# Homo sapiens Vacuolar protein sorting-associated protein 11 homolog (VPS11) (entries 1 to 210 of 632)

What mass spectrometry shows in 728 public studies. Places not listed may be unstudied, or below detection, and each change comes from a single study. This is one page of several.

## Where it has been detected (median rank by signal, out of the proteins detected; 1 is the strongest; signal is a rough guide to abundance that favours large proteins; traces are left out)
  left ventricle: rank 400 of 6200 (3 studies, 120 to 3500)
  left atrium: rank 440 of 5300 (1 study)
  synovial membrane: rank 760 of 7000 (1 study)
  peripheral blood AML blasts: rank 730 of 5500 (1 study)
  iPSC-derived myoblasts: rank 780 of 5700 (1 study)
  interventricular septum: rank 820 of 5400 (1 study)
  K029A cells: rank 910 of 6600 (1 study)
  urothelial cells (Homo sapiens with BK polyomavirus): rank 980 of 7500 (1 study)
  urothelial cells: rank 990 of 7500 (1 study)
  white matter: rank 1000 of 6900 (1 study)
  fibroblasts (Homo sapiens with Human betaherpesvirus 5): rank 1100 of 6900 (1 study)
  iPSC-derived retinal pigment epithelium: rank 1100 of 7600 (1 study)
  mesangial cells: rank 1100 of 6800 (1 study)
  pleura: rank 1100 of 5500 (1 study)
  peripheral blood leukemia cells: rank 1100 of 5600 (3 studies, 590 to 1100)
  iPSC-derived microglia: rank 1200 of 6500 (3 studies, 950 to 1900)
  BT-20 cells: rank 1300 of 8100 (1 study)
  prefrontal cortex: rank 1400 of 8500 (1 study)
  D283 Med cells: rank 1500 of 9600 (1 study)
  vertebra bone marrow: rank 1200 of 5400 (1 study)
  THP-1 macrophages (Homo sapiens with Vaccinia virus): rank 1400 of 7200 (1 study)
  skull: rank 1100 of 5100 (1 study)
  TEX cells: rank 1300 of 6800 (1 study)
  renal proximal tubular epithelial cells (Homo sapiens with BK polyomavirus): rank 1400 of 7500 (1 study)
  iPSC-derived neural cells: rank 1500 of 8300 (1 study)
  foreskin fibroblasts: rank 1400 of 7200 (1 study)
  right atrium: rank 1200 of 5200 (2 studies, 450 to 2000)
  anterior lens capsule: rank 1300 of 5500 (1 study)
  RPE1 cells: rank 1200 of 4600 (3 studies, 1000 to 2800)
  kidney tubular epithelial cells: rank 1700 of 9200 (1 study)
  renal proximal tubular epithelial cells: rank 1500 of 7500 (1 study)
  EBC-1 cells: rank 1500 of 7100 (1 study)
  pelvis bone marrow: rank 1300 of 5500 (1 study)
  osteoblasts: rank 1500 of 7100 (1 study)
  vertebra: rank 1300 of 5700 (1 study)
  midbrain organoids: rank 1400 of 6300 (1 study)
  HFFF2 cells (Homo sapiens with Human betaherpesvirus 5): rank 1500 of 6800 (1 study)
  TIG-3 cells: rank 1500 of 6700 (1 study)
  U251 cells: rank 1400 of 5400 (1 study)
  HFFF2 cells: rank 1600 of 6700 (1 study)
  valve interstitial cells: rank 1700 of 7600 (1 study)
  organotypic epidermis: rank 1600 of 6700 (1 study)
  peripheral blood mononuclear cells: rank 1500 of 6100 (4 studies, 1200 to 3200)
  iPSC-derived neuronal cells: rank 1700 of 7600 (1 study)
  MEL202 R625G-DEG cells: rank 1700 of 7900 (1 study)
  pelvis: rank 1400 of 5400 (1 study)
  iPSC-derived macrophages: rank 1300 of 4500 (4 studies, 1100 to 2000)
  kidney tubules: rank 1400 of 5000 (1 study)
  SNU-C5 cells (Homo sapiens with Escherichia coli): rank 1900 of 9100 (1 study)
  blood platelets: rank 1200 of 3700 (2 studies, 710 to 1700)
  CD34+ hematopoietic stem/progenitor cells: rank 1700 of 7000 (1 study)
  cancer-associated fibroblasts: rank 1600 of 6700 (2 studies, 980 to 2300)
  blood neutrophils: rank 1200 of 3800 (7 studies, 570 to 1700)
  ARPE-19 cells: rank 1800 of 8300 (1 study)
  HFFF-TERT fibroblasts (Homo sapiens with Human betaherpesvirus 5): rank 1700 of 7000 (2 studies, 1600 to 1700)
  cervical squamous cell carcinoma cells: rank 1600 of 6300 (1 study)
  fibroblasts (Homo sapiens with human cytomegalovirus): rank 1700 of 6600 (1 study)
  1BR3-hTERT cells: rank 1800 of 7400 (1 study)
  placenta barrier model: rank 1700 of 7000 (1 study)
  SNU-C5 cells: rank 1900 of 8000 (1 study)
  skin-derived mast cells: rank 1400 of 4100 (1 study)
  medulloblastoma tumor: rank 2000 of 8300 (1 study)
  differentiated neurons: rank 1200 of 3200 (1 study)
  LS1034 cells: rank 2000 of 7900 (1 study)
  mesenchymal stem cells: rank 1900 of 6900 (2 studies, 1800 to 1900)
  Tig120 fibroblasts: rank 1300 of 3500 (1 study)
  CD8+ CAR-T cells: rank 1800 of 6400 (1 study)
  CD34+ bone marrow cells: rank 1500 of 4100 (1 study)
  NCI-H1568 cells: rank 1900 of 7200 (1 study)
  NALM-6 cells: rank 2100 of 8100 (1 study)
  BT-549 cells: rank 2000 of 7000 (3 studies, 1700 to 3300)
  glioma stem cells: rank 2200 of 8500 (2 studies, 590 to 3700)
  pancreatic tumor: rank 2000 of 7600 (1 study)
  Ewing sarcoma cells: rank 2000 of 7300 (1 study)
  perirhinal cortex: rank 1600 of 4900 (1 study)
  lentoid bodies: rank 2200 of 8700 (1 study)
  skeletal muscle: rank 1700 of 5100 (1 study)
  T-ALL cells: rank 2100 of 7500 (1 study)
  intermediate monocytes: rank 1500 of 4100 (1 study)
  mature monocyte-derived dendritic cells: rank 1500 of 3800 (1 study)
  medulloblastoma: rank 2200 of 7700 (2 studies, 1900 to 2400)
  MCF7 and T47D cells: rank 2100 of 7400 (1 study)
  A375R cells: rank 1900 of 5600 (1 study)
  endothelial colony forming cells: rank 2300 of 8300 (1 study)
  pluripotent stem cell-derived neurons: rank 1600 of 4100 (1 study)
  synovial fibroblasts: rank 1900 of 6000 (1 study)
  SCC13 cells: rank 1700 of 4400 (1 study)
  UPMM2 cells: rank 1400 of 3000 (1 study)
  CA1 region of hippocampus: rank 1900 of 5300 (1 study)
  monocyte-derived macrophages: rank 1900 of 5700 (5 studies, 1300 to 2500)
  A2780 cells: rank 2200 of 7300 (3 studies, 560 to 3300)
  T47D cells: rank 1900 of 5600 (5 studies, 1400 to 2900)
  skin mast cells: rank 1400 of 2900 (1 study)
  monocytes (Homo sapiens with Zika virus): rank 1400 of 2800 (1 study)
  melanoma: rank 2200 of 7400 (2 studies, 2000 to 2500)
  UPMM3 cells: rank 1500 of 3200 (1 study)
  ME-1 cells: rank 2000 of 5800 (1 study)
  cortical organoids: rank 1800 of 4900 (3 studies, 1700 to 2300)
  hepatic stellate cells: rank 2100 of 6400 (1 study)
  monocyte-derived mature dendritic cells: rank 1600 of 3900 (1 study)
  SK-MEL-28 cells: rank 2700 of 11000 (1 study)
  OCI-Ly1 cells: rank 2300 of 7900 (1 study)
  iPSC-derived cortical neurons: rank 1900 of 5500 (2 studies, 1100 to 2700)
  mature monocyte-derived dendritic cells (Homo sapiens with human herpesvirus 2): rank 1600 of 3800 (1 study)
  femoral artery: rank 1600 of 3600 (1 study)
  adipose tissue mast cells: rank 1400 of 3000 (1 study)
  lung: rank 2000 of 5800 (3 studies, 2000 to 3000)
  naive T cells: rank 1900 of 5400 (1 study)
  microglia: rank 2200 of 7200 (1 study)
  CHP-212 cells: rank 1200 of 1900 (1 study)
  hippocampal graft (Homo sapiens with Mus musculus): rank 2300 of 7600 (1 study)
  iPSC-derived astrocytes (Homo sapiens with JC polyomavirus): rank 2300 of 7600 (1 study)
  CD4+CCR6+ T cells: rank 1900 of 5000 (1 study)
  macrophages: rank 1600 of 3600 (2 studies, 1600 to 1700)
  AML cells: rank 2100 of 5800 (4 studies, 1900 to 3300)
  iPSC-derived astrocytes: rank 2200 of 6800 (4 studies, 1100 to 2800)
  A-498 cells: rank 2300 of 7400 (1 study)
  osteosarcoma cells: rank 2300 of 7100 (1 study)
  HL-60 cells: rank 2000 of 5500 (4 studies, 1100 to 2800)
  LS180 cells: rank 2800 of 11000 (1 study)
  SK-MEL-239 cells: rank 1900 of 4700 (1 study)
  1321N1 cells: rank 2800 of 11000 (1 study)
  SNU-423 cells: rank 2300 of 6600 (1 study)
  BJ fibroblasts: rank 1400 of 2500 (1 study)
  cardiac endothelial cells: rank 2600 of 8400 (1 study)
  giant cell tumor of bone cells: rank 2300 of 7000 (1 study)
  memory T cells: rank 2100 of 5500 (1 study)
  MD55A3 cells: rank 2500 of 7700 (1 study)
  substantia nigra: rank 2000 of 5000 (2 studies, 1700 to 2300)
  entorhinal cortex: rank 2000 of 4800 (1 study)
  endothelial cells: rank 1900 of 4300 (1 study)
  temporal cortex: rank 2000 of 4800 (2 studies, 1600 to 2300)
  U1 cells (Homo sapiens with Human immunodeficiency virus 1): rank 2300 of 6400 (1 study)
  peripheral blood leukocytes: rank 1800 of 4100 (1 study)
  PC-3 cells: rank 2300 of 6400 (9 studies, middle half 2200 to 2700)
  UPMD2 cells: rank 1600 of 3200 (1 study)
  PL-21 cells: rank 2200 of 5700 (1 study)
  N/TERT-1 keratinocytes: rank 2400 of 6900 (1 study)
  GSC456 glioblastoma stem cells: rank 2400 of 7000 (1 study)
  brain microvascular endothelial cells: rank 2000 of 5100 (4 studies, 1800 to 2500)
  epithelium overlying fibroblastic foci: rank 1500 of 2500 (1 study)
  AML blasts: rank 2200 of 5800 (2 studies, 1200 to 3200)
  adrenal gland: rank 2300 of 6300 (3 studies, 2200 to 3300)
  dentate gyrus: rank 2000 of 4900 (1 study)
  MM.1S cells: rank 2200 of 5900 (5 studies, 2000 to 3100)
  MDA-MB-468 cells: rank 2300 of 6200 (4 studies, 2100 to 2500)
  kidney endothelial cells: rank 2700 of 8500 (1 study)
  iPSC-derived neurons: rank 2400 of 6900 (5 studies, 1800 to 3700)
  mobilized peripheral blood CD34+ cells: rank 2700 of 8300 (1 study)
  LS174T cells: rank 2300 of 6000 (1 study)
  neutrophils: rank 1600 of 3100 (4 studies, 1500 to 1900)
  monocyte-derived mature dendritic cells (Homo sapiens with Human alphaherpesvirus 2): rank 1800 of 3900 (1 study)
  KBM-7 cells: rank 2600 of 7500 (1 study)
  blood outgrowth endothelial cells: rank 2700 of 8300 (1 study)
  craniopharyngioma: rank 1800 of 3600 (1 study)
  induced neurons: rank 2600 of 7600 (3 studies, 1400 to 2700)
  mature monocyte-derived dendritic cells (Homo sapiens with human herpesvirus 1): rank 1800 of 3800 (1 study)
  glioblastoma cells: rank 2500 of 7200 (3 studies, 2400 to 3000)
  SH-SY5Y cells: rank 2600 of 7500 (10 studies, middle half 2500 to 2900)
  HFF-1 cells (Homo sapiens with Monkeypox virus): rank 1600 of 3000 (1 study)
  Hep3B2.1-7 cells: rank 2400 of 6600 (1 study)
  lung endothelial cells: rank 2800 of 8500 (1 study)
  K562 cells: rank 2500 of 6900 (16 studies, middle half 2000 to 3400)
  bone marrow mesenchymal stem cells: rank 2200 of 5500 (2 studies, 2000 to 2500)
  iPSC-derived endothelial cells: rank 2500 of 6700 (1 study)
  MO3.13 cells: rank 1700 of 3200 (1 study)
  NB1 cells: rank 2700 of 8300 (2 studies, 2300 to 3200)
  lung tumor: rank 2400 of 6600 (3 studies, 1800 to 3500)
  A549 cells (Homo sapiens with Influenza A virus): rank 2800 of 8800 (2 studies, 660 to 5000)
  SK-BR-3 cells: rank 2000 of 4400 (2 studies, 1800 to 2200)
  monocytes: rank 1800 of 3400 (2 studies, 1400 to 2100)
  RC-K8 cells: rank 2700 of 7800 (1 study)
  olfactory bulb: rank 1700 of 3000 (2 studies, 1100 to 2300)
  neurons: rank 2300 of 5800 (1 study)
  liver endothelial cells: rank 2800 of 8400 (1 study)
  HEL92.1.7 cells: rank 2300 of 5800 (1 study)
  dermal microvascular endothelial cells: rank 2500 of 6700 (2 studies, 2000 to 3000)
  dermal fibroblasts: rank 2300 of 5700 (8 studies, middle half 2200 to 2400)
  limbal epithelial stem cells: rank 2000 of 4100 (1 study)
  head and neck squamous cell carcinoma tumor: rank 2900 of 9200 (1 study)
  paraganglioma: rank 1800 of 3500 (1 study)
  parietal cortex: rank 1900 of 3700 (1 study)
  H460 cells: rank 2500 of 6500 (1 study)
  HCCLM3 cells: rank 2400 of 5800 (1 study)
  NB4 cells: rank 2200 of 4900 (2 studies, 1600 to 2800)
  soleus muscle: rank 2400 of 5800 (1 study)
  monocyte-derived mature dendritic cells (Homo sapiens with Human alphaherpesvirus 1): rank 1900 of 3900 (1 study)
  KGN cells: rank 2000 of 4100 (1 study)
  kidney: rank 2300 of 5400 (2 studies, 2200 to 2400)
  HFFF-TERT fibroblasts: rank 2600 of 6900 (2 studies, 2300 to 2800)
  JeKo-1 cells: rank 2300 of 5500 (1 study)
  nasal mucosa: rank 2000 of 4000 (1 study)
  MV4-11 cells: rank 2600 of 7000 (4 studies, 2300 to 3200)
  cerebral cortex: rank 2300 of 5500 (4 studies, 2000 to 2900)
  SaOS-2 cells: rank 2600 of 7000 (1 study)
  OCI-AML3 cells: rank 2300 of 5200 (2 studies, 2000 to 2500)
  pancreatic islets: rank 2400 of 5800 (2 studies, 2200 to 2600)
  keratinocytes: rank 2000 of 4100 (4 studies, 2000 to 2600)
  SUM159PT cells: rank 2500 of 6400 (3 studies, 2200 to 2900)
  SK-N-BE(2) cells: rank 2600 of 6600 (2 studies, 2300 to 2900)
  cancer cell lines: rank 2600 of 6900 (2 studies, 1400 to 3900)
  SNU-387 cells: rank 2500 of 6300 (2 studies, 950 to 4100)
  brain: rank 2400 of 5700 (2 studies, 2000 to 2800)
  double-positive cells: rank 2400 of 5800 (1 study)
  skull bone marrow: rank 2100 of 4300 (1 study)
  fibroblasts: rank 2700 of 7300 (3 studies, 1000 to 4000)
  MM6 cells: rank 2500 of 5900 (1 study)
  fibroblasts (Homo sapiens with Murine respirovirus): rank 2700 of 7300 (1 study)
  kidney cortex: rank 2500 of 6200 (1 study)
  honeycomb cyst airway: rank 1900 of 3500 (1 study)